Exosome complex component RRP41 (EXOSC4) in Sus scrofa

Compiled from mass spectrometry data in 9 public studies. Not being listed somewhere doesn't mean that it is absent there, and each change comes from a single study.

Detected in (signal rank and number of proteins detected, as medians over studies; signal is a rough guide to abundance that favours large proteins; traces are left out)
- longissimus dorsi muscle: rank 1900 of 5100 (1 study)
- peripheral blood mononuclear cells: rank 1400 of 2800 (1 study)
- lung: rank 2300 of 6100 (1 study)
- pancreatic ductal organoids: rank 2900 of 8300 (1 study)
- pancreas: rank 2800 of 6500 (2 studies, 2000 to 3700)
- granulosa cells: rank 2600 of 4300 (1 study)
- pituitary gland: rank 3600 of 6400 (1 study)
- anterior pituitary cells: rank 4200 of 6400 (1 study)

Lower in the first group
- longissimus dorsi muscle of large-body Lijiang pigs; 6 months vs 0 months old, large-body Lijiang pigs: 2x (n=3)
- longissimus dorsi muscle of small-body Lijiang pigs; 6 months vs 0 months old, small-body Lijiang pigs: 1.9x (n=3)